**small GTPase (Tb927.11.15030), Trypanosoma brucei [Tb927.11.15030:mRNA-p1]**

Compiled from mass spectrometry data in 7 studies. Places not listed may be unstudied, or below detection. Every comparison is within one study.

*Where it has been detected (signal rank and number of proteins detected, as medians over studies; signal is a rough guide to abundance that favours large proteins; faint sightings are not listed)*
* cultured cells — rank 940 of 3700 (4 studies, 620 to 1400)
* bloodstream form — rank 1300 of 3900 (1 study)

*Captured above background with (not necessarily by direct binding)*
* PABP1-TurboID pull-down vs untagged wild-type control — streptavidin pull-downs of biotinylated proteins from Trypanosoma brucei bloodstream-form cells — quantified only in PABP1 bait (n=3)
* ALPH1-TurboID (endogenous) vs parental cells without TurboID — streptavidin pull-downs from procyclic Trypanosoma brucei cells — quantified only in ALPH1 endogenous (n=2)